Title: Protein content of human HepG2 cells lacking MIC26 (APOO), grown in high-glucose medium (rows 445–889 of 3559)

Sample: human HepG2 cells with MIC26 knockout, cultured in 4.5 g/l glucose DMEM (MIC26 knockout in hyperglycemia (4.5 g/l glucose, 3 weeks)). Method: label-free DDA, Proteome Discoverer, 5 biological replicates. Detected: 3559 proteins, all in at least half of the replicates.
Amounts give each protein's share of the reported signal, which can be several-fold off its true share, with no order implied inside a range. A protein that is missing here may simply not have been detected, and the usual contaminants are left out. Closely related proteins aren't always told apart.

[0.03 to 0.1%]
* ACSL1 – Long-chain-fatty-acid--CoA ligase 1
* ACSL5 – Long-chain-fatty-acid--CoA ligase 5
* AFG3L2 – Mitochondrial inner membrane m-AAA protease component AFG3L2
* ARID3A – AT-rich interactive domain-containing protein 3A
* CAPZA1 – F-actin-capping protein subunit alpha-1
* CBX3 – Chromobox protein homolog 3
* CORO1C – Coronin-1C
* DARS1 – Aspartate--tRNA ligase, cytoplasmic
* ECI1 – Enoyl-CoA delta isomerase 1, mitochondrial
* EHHADH – Peroxisomal bifunctional enzyme
* G3BP1 – Ras GTPase-activating protein-binding protein 1
* G6PD – Glucose-6-phosphate 1-dehydrogenase
* GSR – Glutathione reductase, mitochondrial
* HDGF – Hepatoma-derived growth factor
* HINT1 – Adenosine 5'-monophosphoramidase HINT1
* HMGN2 – Non-histone chromosomal protein HMG-17
* IMPDH2 – Inosine-5'-monophosphate dehydrogenase 2
* LRRC47 – Leucine-rich repeat-containing protein 47
* MAT1A – S-adenosylmethionine synthase isoform type-1
* MTHFD1L – Monofunctional C1-tetrahydrofolate synthase, mitochondrial
* NANS – N-acetylneuraminate-9-phosphate synthase
* NARS1 – Asparagine--tRNA ligase, cytoplasmic
* PABPC4 – Polyadenylate-binding protein 4
* PLIN3 – Perilipin-3
* PRPF6 – Pre-mRNA-processing factor 6
* PSMA5 – Proteasome subunit alpha type-5
* PSMC1 – 26S proteasome regulatory subunit 4
* PTCD3 – Small ribosomal subunit protein mS39
* QPRT – Nicotinate-nucleotide pyrophosphorylase [carboxylating]
* RAC1 – Ras-related C3 botulinum toxin substrate 1
* RPL18 – Large ribosomal subunit protein eL18
* RPL23A – Large ribosomal subunit protein uL23
* RPL7A – Large ribosomal subunit protein eL8
* RPS10 – Small ribosomal subunit protein eS10
* RPS11 – Small ribosomal subunit protein uS17
* SF3B3 – Splicing factor 3B subunit 3
* SLC25A6 – ADP/ATP translocase 3
* SOD2 – Superoxide dismutase [Mn], mitochondrial
* TIMM44 – Mitochondrial import inner membrane translocase subunit TIM44
* TMED10 – Transmembrane emp24 domain-containing protein 10
* TPD52L2 – Tumor protein D54
* TUBB3 – Tubulin beta-3 chain
* WDR1 – WD repeat-containing protein 1
* YWHAH – 14-3-3 protein eta

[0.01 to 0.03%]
* A1BG – Alpha-1B-glycoprotein
* AASS – Alpha-aminoadipic semialdehyde synthase, mitochondrial
* ABAT – 4-aminobutyrate aminotransferase, mitochondrial
* ABCB1 – ATP-dependent translocase ABCB1
* ACOX1 – Peroxisomal acyl-coenzyme A oxidase 1
* ACP1 – Low molecular weight phosphotyrosine protein phosphatase
* ACTC1 – Actin, alpha cardiac muscle 1
* ADAR – Double-stranded RNA-specific adenosine deaminase
* ADH4 – All-trans-retinol dehydrogenase [NAD(+)] ADH4
* ADH5 – Alcohol dehydrogenase class-3
* ADRM1 – Proteasomal ubiquitin receptor ADRM1
* ADSL – Adenylosuccinate lyase
* AGXT – Alanine--glyoxylate aminotransferase
* AIMP1 – Aminoacyl tRNA synthase complex-interacting multifunctional protein 1
* AKR1A1 – Aldo-keto reductase family 1 member A1
* AKR1B1 – Aldo-keto reductase family 1 member B1
* AKR1C2 – Aldo-keto reductase family 1 member C2
* AKR7A2 – Aflatoxin B1 aldehyde reductase member 2
* ALCAM – CD166 antigen
* ALDH5A1 – Succinate-semialdehyde dehydrogenase, mitochondrial
* ANP32A – Acidic leucine-rich nuclear phosphoprotein 32 family member A
* ANP32B – Acidic leucine-rich nuclear phosphoprotein 32 family member B
* ANPEP – Aminopeptidase N
* API5 – Apoptosis inhibitor 5
* APRT – Adenine phosphoribosyltransferase
* ARCN1 – Coatomer subunit delta
* ARF3 – ADP-ribosylation factor 3
* ARPC4 – Actin-related protein 2/3 complex subunit 4
* ASAH1 – Acid ceramidase
* ASGR1 – Asialoglycoprotein receptor 1
* ASPH – Aspartyl/asparaginyl beta-hydroxylase
* ASPSCR1 – Tether containing UBX domain for GLUT4
* ATP1B1 – Sodium/potassium-transporting ATPase subunit beta-1
* ATP1B3 – Sodium/potassium-transporting ATPase subunit beta-3
* ATP2A2 – Sarcoplasmic/endoplasmic reticulum calcium ATPase 2
* ATP2B1 – Plasma membrane calcium-transporting ATPase 1
* ATP5F1D – ATP synthase F(1) complex subunit delta, mitochondrial
* ATP5IF1 – ATPase inhibitor, mitochondrial
* ATP5ME – ATP synthase F(0) complex subunit e, mitochondrial
* ATP5PB – ATP synthase peripheral stalk subunit b, mitochondrial
* ATP6V1A – V-type proton ATPase catalytic subunit A
* ATXN2L – Ataxin-2-like protein
* BAIAP2 – BAR/IMD domain-containing adapter protein 2
* BAX – Apoptosis regulator BAX
* BAZ1A – Bromodomain adjacent to zinc finger domain protein 1A
* BCAM – Basal cell adhesion molecule
* BCL2L1 – Bcl-2-like protein 1
* BOP1 – Ribosome biogenesis protein BOP1
* C1QBP – Complement component 1 Q subcomponent-binding protein, mitochondrial
* C3 – Complement C3
* CACYBP – Calcyclin-binding protein
* CALU – Calumenin
* CAP1 – Adenylyl cyclase-associated protein 1
* CAPRIN1 – Caprin-1
* CAPZB – F-actin-capping protein subunit beta
* CBR1 – Carbonyl reductase [NADPH] 1
* CCAR1 – Cell division cycle and apoptosis regulator protein 1
* CCDC47 – PAT complex subunit CCDC47
* CDC42 – Cell division control protein 42 homolog
* CDC5L – Cell division cycle 5-like protein
* CDK1 – Cyclin-dependent kinase 1
* CES2 – Cocaine esterase
* CHCHD3 – MICOS complex subunit MIC19
* CHDH – Choline dehydrogenase, mitochondrial
* CISD2 – CDGSH iron-sulfur domain-containing protein 2
* CLIC4 – Chloride intracellular channel protein 4
* CMPK1 – UMP-CMP kinase
* CNDP2 – Cytosolic non-specific dipeptidase
* CNPY2 – Protein canopy homolog 2
* COASY – Bifunctional coenzyme A synthase
* COLGALT1 – Procollagen galactosyltransferase 1
* COMT – Catechol O-methyltransferase
* COPB2 – Coatomer subunit beta'
* COPG1 – Coatomer subunit gamma-1
* COX6B1 – Cytochrome c oxidase subunit 6B1
* COX6C – Cytochrome c oxidase subunit 6C
* CPD – Carboxypeptidase D
* CPNE1 – Copine-1
* CPOX – Oxygen-dependent coproporphyrinogen-III oxidase, mitochondrial
* CPPED1 – Serine/threonine-protein phosphatase CPPED1
* CSE1L – Exportin-2
* CSNK2A1 – Casein kinase II subunit alpha
* CSTF2 – Cleavage stimulation factor subunit 2
* CTNND1 – Catenin delta-1
* CYB5B – Cytochrome b5 type B
* CYP27A1 – Sterol 26-hydroxylase, mitochondrial
* DBI – Acyl-CoA-binding protein
* DCXR – L-xylulose reductase
* DDB1 – DNA damage-binding protein 1
* DDT – D-dopachrome decarboxylase
* DDX1 – ATP-dependent RNA helicase DDX1
* DDX21 – Nucleolar RNA helicase 2
* DDX27 – Probable ATP-dependent RNA helicase DDX27
* DDX41 – Probable ATP-dependent RNA helicase DDX41
* DDX42 – ATP-dependent RNA helicase DDX42
* DDX46 – Probable ATP-dependent RNA helicase DDX46
* DECR1 – 2,4-dienoyl-CoA reductase [(3E)-enoyl-CoA-producing], mitochondrial
* DNAJA1 – DnaJ homolog subfamily A member 1
* DNAJB1 – DnaJ homolog subfamily B member 1
* DNAJC3 – DnaJ homolog subfamily C member 3
* DNAJC8 – DnaJ homolog subfamily C member 8
* DPP3 – Dipeptidyl peptidase 3
* DPYSL2 – Dihydropyrimidinase-related protein 2
* DSG2 – Desmoglein-2
* DTYMK – Thymidylate kinase
* DUT – Deoxyuridine 5'-triphosphate nucleotidohydrolase, mitochondrial
* EDC4 – Enhancer of mRNA-decapping protein 4
* EDF1 – Endothelial differentiation-related factor 1
* EEA1 – Early endosome antigen 1
* EFHD2 – EF-hand domain-containing protein D2
* EIF2S1 – Eukaryotic translation initiation factor 2 subunit 1
* EIF2S3 – Eukaryotic translation initiation factor 2 subunit 3
* EIF3I – Eukaryotic translation initiation factor 3 subunit I
* EIF4G2 – Eukaryotic translation initiation factor 4 gamma 2
* EIF4H – Eukaryotic translation initiation factor 4H
* EIF5A – Eukaryotic translation initiation factor 5A-1
* EIF6 – Eukaryotic translation initiation factor 6
* EMC6 – ER membrane protein complex subunit 6
* EPPK1 – Epiplakin
* ERLIN2 – Erlin-2
* ERP44 – Endoplasmic reticulum resident protein 44
* ESD – S-formylglutathione hydrolase
* ESYT1 – Extended synaptotagmin-1
* FABP5 – Fatty acid-binding protein 5
* FAM98B – Protein FAM98B
* FARSA – Phenylalanine--tRNA ligase alpha subunit
* FARSB – Phenylalanine--tRNA ligase beta subunit
* FDPS – Farnesyl pyrophosphate synthase
* FLOT1 – Flotillin-1
* FOXK2 – Forkhead box protein K2
* FSCN1 – Fascin
* FXN – Frataxin, mitochondrial
* GALK1 – Galactokinase
* GALM – Galactose mutarotase
* GART – Trifunctional purine biosynthetic protein adenosine-3
* GATAD2A – Transcriptional repressor p66-alpha
* GCLC – Glutamate--cysteine ligase catalytic subunit
* GGT1 – Glutathione hydrolase 1 proenzyme
* GLDC – Glycine dehydrogenase (decarboxylating), mitochondrial
* GLO1 – Lactoylglutathione lyase
* GMPS – GMP synthase [glutamine-hydrolyzing]
* GNL2 – Nucleolar GTP-binding protein 2
* GNL3 – Guanine nucleotide-binding protein-like 3
* GNPDA1 – Glucosamine-6-phosphate deaminase 1
* GNS – N-acetylglucosamine-6-sulfatase
* GOLGA5 – Golgin subfamily A member 5
* GPT2 – Alanine aminotransferase 2
* GRSF1 – G-rich sequence factor 1
* GSPT1 – Eukaryotic peptide chain release factor GTP-binding subunit ERF3A
* GSS – Glutathione synthetase
* GSTK1 – Glutathione S-transferase kappa 1
* GSTO1 – Glutathione S-transferase omega-1
* GTF2I – General transcription factor II-I
* H1-0 – Histone H1.0
* H1-2 – Histone H1.2
* H2BC5 – Histone H2B type 1-D
* HADH – Hydroxyacyl-coenzyme A dehydrogenase, mitochondrial
* HCFC1 – Host cell factor 1
* HIGD1A – HIG1 domain family member 1A, mitochondrial
* HINT2 – Adenosine 5'-monophosphoramidase HINT2
* HK2 – Hexokinase-2
* HMGB2 – High mobility group protein B2
* HNRNPAB – Heterogeneous nuclear ribonucleoprotein A/B
* HNRNPDL – Heterogeneous nuclear ribonucleoprotein D-like
* HNRNPH3 – Heterogeneous nuclear ribonucleoprotein H3
* HNRNPUL1 – Heterogeneous nuclear ribonucleoprotein U-like protein 1
* HSD17B10 – 3-hydroxyacyl-CoA dehydrogenase type-2
* HSD17B12 – Very-long-chain 3-oxoacyl-CoA reductase
* HSDL2 – Hydroxysteroid dehydrogenase-like protein 2
* HSPA4 – Heat shock 70 kDa protein 4
* HSPB1 – Heat shock protein beta-1
* IARS1 – Isoleucine--tRNA ligase, cytoplasmic
* IARS2 – Isoleucine--tRNA ligase, mitochondrial
* IDH3A – Isocitrate dehydrogenase [NAD] subunit alpha, mitochondrial
* IGF2BP2 – Insulin-like growth factor 2 mRNA-binding protein 2
* IGF2BP3 – Insulin-like growth factor 2 mRNA-binding protein 3
* IGF2R – Cation-independent mannose-6-phosphate receptor
* IQGAP1 – Ras GTPase-activating-like protein IQGAP1
* IQGAP2 – Ras GTPase-activating-like protein IQGAP2
* IRF2BP2 – Interferon regulatory factor 2-binding protein 2
* ISOC2 – Isochorismatase domain-containing protein 2
* IVD – Isovaleryl-CoA dehydrogenase, mitochondrial
* KGD4 – Alpha-ketoglutarate dehydrogenase component 4
* KIF5B – Kinesin-1 heavy chain
* KTN1 – Kinectin
* LAD1 – Ladinin-1
* LBR – Delta(14)-sterol reductase LBR
* LETM1 – Mitochondrial proton/calcium exchanger protein
* LIN7C – Protein lin-7 homolog C
* LSR – Lipolysis-stimulated lipoprotein receptor
* MAN1A1 – Mannosyl-oligosaccharide 1,2-alpha-mannosidase IA
* MANF – Mesencephalic astrocyte-derived neurotrophic factor
* MAOB – Amine oxidase [flavin-containing] B
* MAPK1 – Mitogen-activated protein kinase 1
* MARCKSL1 – MARCKS-related protein
* MAVS – Mitochondrial antiviral-signaling protein
* MCM7 – DNA replication licensing factor MCM7
* MMUT – Methylmalonyl-CoA mutase, mitochondrial
* MPC1 – Mitochondrial pyruvate carrier 1
* MRPL15 – Large ribosomal subunit protein uL15m
* MRPL39 – Large ribosomal subunit protein mL39
* MRPL4 – Large ribosomal subunit protein uL4m
* MRPL45 – Large ribosomal subunit protein mL45
* MRPS23 – Small ribosomal subunit protein mS23
* MRTO4 – mRNA turnover protein 4 homolog
* MTCH2 – Mitochondrial carrier homolog 2
* MTDH – Protein LYRIC
* MYDGF – Myeloid-derived growth factor
* MYG1 – MYG1 exonuclease
* MYO1B – Unconventional myosin-Ib
* MYO1C – Unconventional myosin-Ic
* NADK2 – NAD kinase 2, mitochondrial
* NAP1L4 – Nucleosome assembly protein 1-like 4
* NBR1 – Next to BRCA1 gene 1 protein
* NDUFA12 – NADH dehydrogenase [ubiquinone] 1 alpha subcomplex subunit 12
* NDUFAF2 – NADH dehydrogenase [ubiquinone] 1 alpha subcomplex assembly factor 2
* NDUFB10 – NADH dehydrogenase [ubiquinone] 1 beta subcomplex subunit 10
* NEU1 – Sialidase-1
* NFS1 – Cysteine desulfurase
* NOLC1 – Nucleolar and coiled-body phosphoprotein 1
* NOP56 – Nucleolar protein 56
* NPEPPS – Puromycin-sensitive aminopeptidase
* NSF – Vesicle-fusing ATPase
* NUDC – Nuclear migration protein nudC
* NUDT21 – Cleavage and polyadenylation specificity factor subunit 5
* NUMA1 – Nuclear mitotic apparatus protein 1
* NUP153 – Nuclear pore complex protein Nup153
* NUP210 – Nuclear pore membrane glycoprotein 210
* NUP214 – Nuclear pore complex protein Nup214
* NUP93 – Nuclear pore complex protein Nup93
* NUP98 – Nuclear pore complex protein Nup98-Nup96
* NUTF2 – Nuclear transport factor 2
* OAT – Ornithine aminotransferase, mitochondrial
* OCIAD1 – OCIA domain-containing protein 1
* OLA1 – Obg-like ATPase 1
* PABPN1 – Polyadenylate-binding protein 2
* PACSIN2 – Protein kinase C and casein kinase substrate in neurons protein 2
* PAH – Phenylalanine-4-hydroxylase
* PAK2 – Serine/threonine-protein kinase PAK 2
* PCBP2 – Poly(rC)-binding protein 2
* PCMT1 – Protein-L-isoaspartate(D-aspartate) O-methyltransferase
* PDCD5 – Programmed cell death protein 5
* PDHA1 – Pyruvate dehydrogenase E1 component subunit alpha, somatic form, mitochondrial
* PDIA5 – Protein disulfide-isomerase A5
* PDLIM5 – PDZ and LIM domain protein 5
* PDXDC1 – Pyridoxal-dependent decarboxylase domain-containing protein 1
* PFKL – ATP-dependent 6-phosphofructokinase, liver type
* PGAM5 – Serine/threonine-protein phosphatase PGAM5, mitochondrial
* PGLS – 6-phosphogluconolactonase
* PGM1 – Phosphoglucomutase-1
* PGM2 – Phosphopentomutase
* PGRMC2 – Membrane-associated progesterone receptor component 2
* PMPCA – Mitochondrial-processing peptidase subunit alpha
* PMPCB – Mitochondrial-processing peptidase subunit beta
* PNPO – Pyridoxine-5'-phosphate oxidase
* PNPT1 – Polyribonucleotide nucleotidyltransferase 1, mitochondrial
* POLDIP3 – Polymerase delta-interacting protein 3
* POLR1C – DNA-directed RNA polymerases I and III subunit RPAC1
* PPIF – Peptidyl-prolyl cis-trans isomerase F, mitochondrial
* PPM1G – Protein phosphatase 1G
* PPP2R1A – Serine/threonine-protein phosphatase 2A 65 kDa regulatory subunit A alpha isoform
* PRDX4 – Peroxiredoxin-4
* PRKAR2A – cAMP-dependent protein kinase type II-alpha regulatory subunit
* PRPF19 – Pre-mRNA-processing factor 19
* PRPF8 – Pre-mRNA-processing-splicing factor 8
* PSMA7 – Proteasome subunit alpha type-7
* PSMB6 – Proteasome subunit beta type-6
* PSMC2 – 26S proteasome regulatory subunit 7
* PSMC3 – 26S proteasome regulatory subunit 6A
* PSMC4 – 26S proteasome regulatory subunit 6B
* PSMC6 – 26S proteasome regulatory subunit 10B
* PSMD1 – 26S proteasome non-ATPase regulatory subunit 1
* PSMD2 – 26S proteasome non-ATPase regulatory subunit 2
* PSME3 – Proteasome activator complex subunit 3
* PSPC1 – Paraspeckle component 1
* PSPH – Phosphoserine phosphatase
* PTRH2 – Peptidyl-tRNA hydrolase 2, mitochondrial
* PUF60 – Poly(U)-binding-splicing factor PUF60
* PYCR2 – Pyrroline-5-carboxylate reductase 2
* PYGB – Glycogen phosphorylase, brain form
* PYGL – Glycogen phosphorylase, liver form
* RAB14 – Ras-related protein Rab-14
* RAB5C – Ras-related protein Rab-5C
* RAB7A – Ras-related protein Rab-7a
* RAE1 – mRNA export factor RAE1
* RANBP2 – E3 SUMO-protein ligase RanBP2
* RANGAP1 – Ran GTPase-activating protein 1
* RAP1B – Ras-related protein Rap-1b
* RARS1 – Arginine--tRNA ligase, cytoplasmic
* RBM8A – RNA-binding protein 8A
* RCC1 – Regulator of chromosome condensation
* RCC2 – Protein RCC2
* RNPS1 – RNA-binding protein with serine-rich domain 1
* RPL10A – Large ribosomal subunit protein uL1
* RPL13A – Large ribosomal subunit protein uL13
* RPL17 – Large ribosomal subunit protein uL22
* RPL22 – Large ribosomal subunit protein eL22
* RPL23 – Large ribosomal subunit protein uL14
* RPL26 – Large ribosomal subunit protein uL24
* RPL27 – Large ribosomal subunit protein eL27
* RPL29 – Large ribosomal subunit protein eL29
* RPL31 – Large ribosomal subunit protein eL31
* RPL32 – Large ribosomal subunit protein eL32
* RPL9 – Large ribosomal subunit protein uL6
* RPLP2 – Large ribosomal subunit protein P2
* RPN2 – Dolichyl-diphosphooligosaccharide--protein glycosyltransferase subunit 2
* RPRD1B – Regulation of nuclear pre-mRNA domain-containing protein 1B
* RPS15 – Small ribosomal subunit protein uS19
* RPS15A – Small ribosomal subunit protein uS8
* RPS17 – Small ribosomal subunit protein eS17
* RPS23 – Small ribosomal subunit protein uS12
* RPS24 – Small ribosomal subunit protein eS24
* RPS25 – Small ribosomal subunit protein eS25
* RPS28 – Small ribosomal subunit protein eS28
* RPS8 – Small ribosomal subunit protein eS8
* RSL1D1 – Ribosomal L1 domain-containing protein 1
* RUVBL1 – RuvB-like 1
* RUVBL2 – RuvB-like 2
* SARS2 – Serine--tRNA ligase, mitochondrial
* SART3 – Spliceosome associated factor 3, U4/U6 recycling protein
* SCCPDH – Saccharopine dehydrogenase-like oxidoreductase
* SCO1 – Protein SCO1 homolog, mitochondrial
* SCRIB – Protein scribble homolog
* SDF4 – 45 kDa calcium-binding protein
* SDHB – Succinate dehydrogenase [ubiquinone] iron-sulfur subunit, mitochondrial
* SEC22B – Vesicle-trafficking protein SEC22b
* SEC23A – Protein transport protein Sec23A
* SEC61B – Protein transport protein Sec61 subunit beta
* SEPTIN9 – Septin-9
* SET – Protein SET
* SF1 – Splicing factor 1
* SF3A3 – Splicing factor 3A subunit 3
* SLC1A5 – Neutral amino acid transporter B(0)
* SLC25A1 – Tricarboxylate transport protein, mitochondrial
* SLC25A10 – Mitochondrial dicarboxylate carrier
* SLC25A11 – Mitochondrial 2-oxoglutarate/malate carrier protein
* SLC7A5 – Large neutral amino acids transporter small subunit 1
* SMAP – Small acidic protein
* SMARCC1 – SWI/SNF complex subunit SMARCC1
* SMC3 – Structural maintenance of chromosomes protein 3
* SMU1 – WD40 repeat-containing protein SMU1
* SNRPA – U1 small nuclear ribonucleoprotein A
* SNRPG – Small nuclear ribonucleoprotein G
* SNU13 – NHP2-like protein 1
* SNW1 – SNW domain-containing protein 1
* SNX6 – Sorting nexin-6
* SON – Protein SON
* SORD – Sorbitol dehydrogenase
* SPCS3 – Signal peptidase complex subunit 3
* SRP14 – Signal recognition particle 14 kDa protein
* SRP9 – Signal recognition particle 9 kDa protein
* SRPRB – Signal recognition particle receptor subunit beta
* SRRM1 – Serine/arginine repetitive matrix protein 1
* SRRT – Serrate RNA effector molecule homolog
* SRSF10 – Serine/arginine-rich splicing factor 10
* SSRP1 – FACT complex subunit SSRP1
* STAU1 – Double-stranded RNA-binding protein Staufen homolog 1
* STOM – Stomatin
* SUCLA2 – Succinate--CoA ligase [ADP-forming] subunit beta, mitochondrial
* SUGT1 – Protein SGT1 homolog
* SULT2A1 – Sulfotransferase 2A1
* SUMO1 – Small ubiquitin-related modifier 1
* SUMO2 – Small ubiquitin-related modifier 2
* SUN2 – SUN domain-containing protein 2
* SYNCRIP – Heterogeneous nuclear ribonucleoprotein Q
* TAF15 – TATA-binding protein-associated factor 2N
* TAF9 – Transcription initiation factor TFIID subunit 9
* TARDBP – TAR DNA-binding protein 43
* TARS1 – Threonine--tRNA ligase 1, cytoplasmic
* TCERG1 – Transcription elongation regulator 1
* TFRC – Transferrin receptor protein 1
* TGOLN2 – Trans-Golgi network integral membrane protein 2
* TIMM50 – Mitochondrial import inner membrane translocase subunit TIM50
* TJP1 – Tight junction protein 1
* TJP2 – Tight junction protein 2
* TMX1 – Thioredoxin-related transmembrane protein 1
* TOR1AIP1 – Torsin-1A-interacting protein 1
* TPT1 – Translationally-controlled tumor protein
* TRA2B – Transformer-2 protein homolog beta
* TTLL12 – Tubulin--tyrosine ligase-like protein 12
* TXNRD1 – Thioredoxin reductase 1, cytoplasmic
* U2AF2 – Splicing factor U2AF 65 kDa subunit
* U2SURP – U2 snRNP-associated SURP motif-containing protein
* UBA2 – SUMO-activating enzyme subunit 2
* UBE2I – SUMO-conjugating enzyme UBC9
* UBE2N – Ubiquitin-conjugating enzyme E2 N
* UBE2V1 – Ubiquitin-conjugating enzyme E2 variant 1
* UGP2 – UTP--glucose-1-phosphate uridylyltransferase
* UMPS – Uridine 5'-monophosphate synthase
* UPF1 – Regulator of nonsense transcripts 1
* UPF2 – Regulator of nonsense transcripts 2
* UQCRQ – Cytochrome b-c1 complex subunit 8
* USP7 – Ubiquitin carboxyl-terminal hydrolase 7
* VAPA – Vesicle-associated membrane protein-associated protein A
* VAPB – Vesicle-associated membrane protein-associated protein B/C
* VARS1 – Valine--tRNA ligase
* VDAC3 – Non-selective voltage-gated ion channel VDAC3
* WARS1 – Tryptophan--tRNA ligase, cytoplasmic
* WDR43 – WD repeat-containing protein 43
* XRN2 – 5'-3' exoribonuclease 2
* YWHAQ – 14-3-3 protein theta